# Effect of 19,20-DHDP on proteins in the filter pores between human endothelial cells and brain pericytes

Human umbilical vein endothelial cells and human brain vascular pericytes were co-cultured on opposite faces of a porous filter so they could contact each other through the pores, then treated with 19,20-dihydroxydocosapentaenoic acid (19,20-DHDP) or solvent alongside a soluble epoxide hydrolase inhibitor. 19,20-DHDP is a diol made from docosahexaenoic acid by soluble epoxide hydrolase and has been linked to pericyte loss in diabetic retinopathy. Proteins remaining in the pores after both cell layers were scraped off were compared between treatments.

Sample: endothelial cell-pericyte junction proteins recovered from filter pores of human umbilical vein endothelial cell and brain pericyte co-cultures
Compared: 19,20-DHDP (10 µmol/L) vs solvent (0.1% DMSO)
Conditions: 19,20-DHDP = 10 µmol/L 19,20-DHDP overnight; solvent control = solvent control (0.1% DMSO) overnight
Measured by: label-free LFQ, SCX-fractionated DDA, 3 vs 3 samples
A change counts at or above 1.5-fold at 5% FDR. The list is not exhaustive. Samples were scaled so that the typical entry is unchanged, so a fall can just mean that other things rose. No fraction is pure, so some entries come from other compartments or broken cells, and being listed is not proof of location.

Of 616 proteins compared, none was higher and 1 lower in “19,20-DHDP” than in “solvent control”.

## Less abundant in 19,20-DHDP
symbol	protein name	factor	consistent replicates
SLC1A5	Neutral amino acid transporter B(0)	11x	2/2

Among the proteins tested, the neutral amino acid transporter SLC1A5 (ASCT2), which carries glutamine and other small neutral amino acids, was the one that passed the test for a change, and it fell sharply with 19,20-DHDP. A fold this large may partly reflect the protein falling near or below detection in treated samples.